Pnma5 (Paraneoplastic antigen-like protein 5), Mus musculus

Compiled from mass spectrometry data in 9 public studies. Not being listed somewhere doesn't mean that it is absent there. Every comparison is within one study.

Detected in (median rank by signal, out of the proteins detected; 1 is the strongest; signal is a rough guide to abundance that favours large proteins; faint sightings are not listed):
IMG microglial cells  #1300 of 8300 (1 study)
spermatocytes  #1500 of 7000 (1 study)
spermatogonia  #1600 of 5900 (2 studies, 900 to 2300)
MII oocytes  #2800 of 5200 (2 studies, 2700 to 2900)
E0771 cells  #3200 of 6000 (1 study)
round spermatids  #3700 of 7000 (1 study)
Hepa 1-6 cells  #4100 of 7800 (1 study)
testis  #5700 of 9600 (2 studies, 5700 to 5800)

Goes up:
early diplotene vs late pachytene spermatocytes, in sorted male germ cells from mouse testis: 1.6× (n=3)

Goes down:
round spermatids vs late diplotene spermatocytes, in sorted male germ cells from mouse testis: 2.1× (n=3)
zygotene vs leptotene spermatocytes, in sorted male germ cells from mouse testis: 1.8× (n=3)